Proteome of vegetatively grown Saccharomycopsis capsularis cells (rows 1–226 of 452)

Saccharomycopsis capsularis cells were grown vegetatively on rich YPD agar at 25 °C for three days, then scraped off and lysed for label-free mass spectrometry. Wild-type and tRNA-Leu(CAG) deletion strains are combined here. In this yeast genus, nuclear CUG codons are read as serine by an unusual tRNA-Ser(CAG), while an ancestral tRNA-Leu gene with the same anticodon persists in most species. The study finds this tRNA-Leu(CAG) is non-essential and likely non-functional in translation, with CUG read only as serine.

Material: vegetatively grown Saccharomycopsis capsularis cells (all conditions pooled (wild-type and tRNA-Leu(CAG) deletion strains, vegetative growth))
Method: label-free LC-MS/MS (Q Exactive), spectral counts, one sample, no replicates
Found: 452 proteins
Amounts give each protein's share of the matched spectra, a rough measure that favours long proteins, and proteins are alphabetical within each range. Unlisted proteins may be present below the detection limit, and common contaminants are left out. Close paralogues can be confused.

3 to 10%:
gene	protein
DASC09_020680	phosphopyruvate hydratase

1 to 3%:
gene_name	protein
act1	Actin
DASC09_000490	ATP synthase subunit alpha
DASC09_001690	Glyceraldehyde-3-phosphate dehydrogenase
DASC09_002270	Translation elongation factor EF-3
DASC09_009800	Elongation factor 1-alpha
DASC09_012550	Hsp70 family chaperone
DASC09_025600	Ubiquitin-ribosomal 40S subunit protein S31 fusion protein
DASC09_027150	phosphoglycerate mutase (2,3-diphosphoglycerate-dependent)
DASC09_031200	Phosphoglycerate kinase
DASC09_038760	Chaperone ATPase
DASC09_040250	Hsp70 family ATPase
DASC09_040460	Elongation factor 2
DASC09_041120	ATP synthase subunit beta
DASC09_045880	Fructose-bisphosphate aldolase
DASC09_048750	Plasma membrane ATPase

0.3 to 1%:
gene	protein_name
A9QGY8	Translation elongation factor 1-alpha
ADK1	Adenylate kinase
DASC09_000290	Pyruvate kinase
DASC09_000610	RNA helicase
DASC09_001290	GTP-binding nuclear protein
DASC09_001560	Histone H4
DASC09_003340	Isocitrate lyase
DASC09_003850	Serine/threonine-protein phosphatase
DASC09_006810	CCT-beta
DASC09_007320	Adenosylhomocysteinase
DASC09_007570	ADP-ribosylation factor
DASC09_009100	Isocitrate dehydrogenase
DASC09_009120	Hsp90 family chaperone
DASC09_010830	Mlc1 protein
DASC09_011280	CCT-theta
DASC09_011690	Acetyl-CoA carboxylase
DASC09_012880	V-type proton ATPase catalytic subunit A
DASC09_013090	Chaperone ATPase
DASC09_013650	Lipid-binding protein
DASC09_014810	Pyruvate dehydrogenase E1 component subunit alpha
DASC09_015520	Triosephosphate isomerase
DASC09_015950	Dihydrolipoyl dehydrogenase
DASC09_016000	Succinate--CoA ligase
DASC09_016530	40S ribosomal protein S12
DASC09_016830	non-chaperonin molecular chaperone ATPase
DASC09_018130	Carbamoyl phosphate synthase arginine-specific large chain
DASC09_022960	ADP/ATP translocase
DASC09_023710	L2
DASC09_026890	NADH:ubiquinone oxidoreductase 30kDa subunit domain-containing protein
DASC09_028670	Clathrin heavy chain
DASC09_030410	Aconitate hydratase, mitochondrial
DASC09_032800	Vacuolar proton pump subunit B
DASC09_033100	Ribosomal 40S subunit protein S17B
DASC09_033180	Malate synthase
DASC09_036160	Fimbrin
DASC09_036440	Aldehyde dehydrogenase 5, mitochondrial
DASC09_037070	GTP-binding protein RHO1
DASC09_037920	6-phosphogluconate dehydrogenase, decarboxylating
DASC09_040160	Hsp70 family ATPase
DASC09_040620	Rab GDP dissociation inhibitor
DASC09_040810	ATP-dependent RNA helicase eIF4A
DASC09_042380	Small ribosomal subunit protein uS3
DASC09_044940	Endoplasmic reticulum chaperone BIP
DASC09_044980	Elongation factor Tu
DASC09_045030	Lysine--tRNA ligase
DASC09_045240	serine--tRNA ligase
DASC09_046100	Glucose-6-phosphate isomerase
DASC09_046730	5-methyltetrahydropteroyltriglutamate--homocysteine S-methyltransferase
DASC09_047050	Malate dehydrogenase
DASC09_048470	Citrate synthase
DASC09_049870	Glycerol-3-phosphate dehydrogenase
DASC09_051060	Pyruvate carboxylase
DASC09_051350	Acetyl-CoA hydrolase
DASC09_051780	AAA family ATPase
DASC09_058140	Isocitrate dehydrogenase
DASC09_058670	Histone H2B
DASC09_060480	2-oxoglutarate dehydrogenase, mitochondrial
DASC09_061210	60S acidic ribosomal protein P0
DASC09_063320	14-3-3 family protein
DASC09_063420	Inorganic pyrophosphatase
DASC09_063460	Succinate dehydrogenase [ubiquinone] flavoprotein subunit, mitochondrial
PIM1	Lon protease homolog, mitochondrial
Q9HGV8	Tubulin beta chain
RPS0	Small ribosomal subunit protein uS2

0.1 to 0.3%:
gene_name	name
ALA1	Alanine--tRNA ligase
DASC09_000240	Protein phosphatase 2A structural subunit
DASC09_000330	Ribosomal 60S subunit protein L7A
DASC09_000470	homocitrate synthase
DASC09_002680	Polyadenylate-binding protein
DASC09_002700	Phospho-2-dehydro-3-deoxyheptonate aldolase
DASC09_003420	Ribosomal 40S subunit protein S28B
DASC09_003940	Metallodipeptidase
DASC09_004900	T-complex protein 1 subunit alpha
DASC09_005420	Hsp10 protein
DASC09_005790	COPII subunit
DASC09_006180	Phospho-2-dehydro-3-deoxyheptonate aldolase
DASC09_006760	Coatomer subunit alpha
DASC09_007470	E3 ubiquitin ligase complex SCF subunit
DASC09_008300	ATP synthase subunit 4
DASC09_008540	Mir1 protein
DASC09_008860	ATP-dependent RNA helicase DHH1
DASC09_009370	Phosphomannomutase
DASC09_009520	ATP synthase subunit gamma
DASC09_009890	Rab family GTPase
DASC09_010790	Ribosomal 60S subunit protein L11B
DASC09_010910	26S proteasome regulatory subunit 7 homolog
DASC09_011550	proteasome endopeptidase complex
DASC09_011580	Adenylosuccinate lyase
DASC09_011770	quinol--cytochrome-c reductase
DASC09_012070	Phosphotransferase
DASC09_012760	T-complex protein 1 subunit delta
DASC09_013730	Vacuolar protein sorting-associated protein 1
DASC09_014000	Proteasome core particle subunit alpha 5
DASC09_014040	1,3-beta-glucan synthase
DASC09_014160	Ubiquinol--cytochrome-c reductase subunit
DASC09_014250	Ribosomal 40S subunit protein S5
DASC09_014330	RP41
DASC09_015430	Oxysterol-binding protein related protein
DASC09_015600	Clathrin light chain
DASC09_017610	2-oxoglutarate reductase
DASC09_018230	arginine--tRNA ligase
DASC09_018370	Ribosomal 40S subunit protein S14A
DASC09_018550	Ras-related protein SEC4
DASC09_018650	Phenylalanine--tRNA ligase beta subunit
DASC09_018710	Ribosomal 60S subunit protein L10
DASC09_018750	Bifunctional phosphoribosylaminoimidazolecarboxamide formyltransferase/IMP cyclohydrolase
DASC09_018760	Ribosomal protein L15
DASC09_018970	Cytochrome c oxidase subunit 6, mitochondrial
DASC09_019000	Ketol-acid reductoisomerase, mitochondrial
DASC09_019060	Proteasome core particle subunit alpha 2
DASC09_019350	T-complex protein 1 subunit eta
DASC09_019470	Carboxypeptidase
DASC09_019800	Proteasome core particle subunit alpha 4
DASC09_019920	Superoxide dismutase
DASC09_020880	Nucleolar protein 56
DASC09_021080	Ribosomal 40S subunit protein S18A
DASC09_021130	40S ribosomal protein S4
DASC09_021200	DNA-directed RNA polymerase subunit beta
DASC09_021430	Eukaryotic translation initiation factor 3 subunit L
DASC09_022180	Small ribosomal subunit protein uS10
DASC09_022300	Bifunctional hydroxyacyl-CoA dehydrogenase/enoyl-CoA hydratase
DASC09_022390	Eukaryotic translation initiation factor 5B
DASC09_022600	26S proteasome regulatory subunit 6B homolog
DASC09_022750	Glycerol-3-phosphate dehydrogenase
DASC09_023300	DNA-directed RNA polymerase subunit
DASC09_023450	Proteasome core particle subunit beta 6
DASC09_023700	Sphingolipid long chain base-responsive protein PIL1
DASC09_023730	60S ribosomal protein L8
DASC09_023840	Ribosomal 60S subunit protein L27A
DASC09_024410	NADH-ubiquinone oxidoreductase 78 kDa subunit, mitochondrial
DASC09_025290	Phosphoenolpyruvate carboxykinase (ATP)
DASC09_026100	Fructose-1,6-bisphosphatase
DASC09_026960	26S proteasome regulatory subunit 4 homolog
DASC09_027220	Fatty acid synthase subunit alpha
DASC09_028270	Actin-related protein 3
DASC09_029500	GMP synthase [glutamine-hydrolyzing]
DASC09_030380	M-AAA protease subunit
DASC09_030390	Rab family GTPase
DASC09_030610	Pyrimidine-specific carbamoyl phosphate synthase-aspartate carbamoyl transferase
DASC09_031580	alcohol dehydrogenase
DASC09_031610	aspartate--tRNA ligase
DASC09_031640	Nucleoside diphosphate kinase
DASC09_032430	26S proteasome regulatory subunit 8 homolog
DASC09_033390	Isoleucine--tRNA ligase, cytoplasmic
DASC09_034210	Ribosomal protein L19
DASC09_035270	glycine--tRNA ligase
DASC09_035280	Small ribosomal subunit protein RACK1
DASC09_035480	40S ribosomal protein S8
DASC09_036170	E1 ubiquitin-activating enzyme
DASC09_036560	proline--tRNA ligase
DASC09_036970	V-type proton ATPase subunit D
DASC09_037600	40S ribosomal protein S6
DASC09_037790	ATP-dependent 6-phosphofructokinase
DASC09_038540	Glutamine synthetase
DASC09_039890	Proteasome core particle subunit alpha 6
DASC09_041190	Aldehyde dehydrogenase 5, mitochondrial
DASC09_041490	Proteasome core particle subunit alpha 3
DASC09_042660	Uncharacterized protein
DASC09_042690	Trehalose-6-phosphate synthase
DASC09_042780	Small COPII coat GTPase SAR1
DASC09_042810	Ribosomal protein
DASC09_043100	Translation termination factor eRF1
DASC09_043300	Serine hydroxymethyltransferase
DASC09_043380	Cysteine desulfurase, mitochondrial
DASC09_044110	Deoxyhypusine synthase
DASC09_044290	NADH dehydrogenase [ubiquinone] flavoprotein 1, mitochondrial
DASC09_044650	S1-like domain-containing protein
DASC09_044850	Proteasome regulatory particle base subunit
DASC09_044990	fumarate hydratase
DASC09_045290	Mitochondrial import inner membrane translocase subunit
DASC09_045850	ATP-binding cassette family ATPase
DASC09_046440	Proteasome regulatory particle lid subunit
DASC09_046640	40S ribosomal protein S24
DASC09_047580	Pentafunctional AROM polypeptide
DASC09_048840	L8
DASC09_049120	Aminopeptidase
DASC09_049150	Succinate dehydrogenase [ubiquinone] iron-sulfur subunit, mitochondrial
DASC09_049320	Threonine--tRNA ligase, cytoplasmic
DASC09_049440	60S ribosomal protein L20
DASC09_049470	Nucleolar protein 58
DASC09_049550	Ssz1 protein
DASC09_050740	phosphoglucomutase (alpha-D-glucose-1,6-bisphosphate-dependent)
DASC09_050750	L15
DASC09_051040	RNA helicase
DASC09_051710	Septin
DASC09_051840	Phosphotransferase
DASC09_051860	T-complex protein 1 subunit gamma
DASC09_052170	Succinate--CoA ligase
DASC09_052710	Sterol 24-C-methyltransferase
DASC09_052720	Alpha-mannosidase
DASC09_052740	26S proteasome regulatory subunit 6A
DASC09_052760	Aldehyde dehydrogenase (NAD(P)(+))
DASC09_052900	Acyl carrier protein
DASC09_054460	Calmodulin
DASC09_054680	Cytochrome c oxidase polypeptide II
DASC09_056250	Heat shock protein 70
DASC09_056470	Isoleucine biosynthesis protein
DASC09_057600	Actin
DASC09_058000	Rab family GTPase
DASC09_058470	dihydrolipoyllysine-residue succinyltransferase
DASC09_060330	Prohibitin
DASC09_060710	ATP-dependent 6-phosphofructokinase
DASC09_060970	UTP--glucose-1-phosphate uridylyltransferase
DASC09_062050	Acetyl-coenzyme A synthetase
DASC09_062620	Fatty acid synthase subunit beta
DASC09_063260	asparagine synthase (glutamine-hydrolyzing)
DASC09_063810	Ribosomal 60S subunit protein L2B
DASC09_063930	Ribonucleoside-diphosphate reductase
OLA1	Obg-like ATPase 1
RPS1	Small ribosomal subunit protein eS1

Enolase (phosphopyruvate hydratase) and phosphoglycerate kinase lead the list. They are followed by actin, GAPDH, ATP synthase, elongation factors, plasma membrane ATPase, phosphoglycerate mutase and Hsp70 chaperones. The glyoxylate-cycle enzymes isocitrate lyase and malate synthase are also prominent alongside TCA-cycle enzymes. Values are each protein's share of spectral counts, not absolute amounts. Proteins are named after their homologs in a closely related Saccharomycopsis species, so gene identifiers refer to that genome.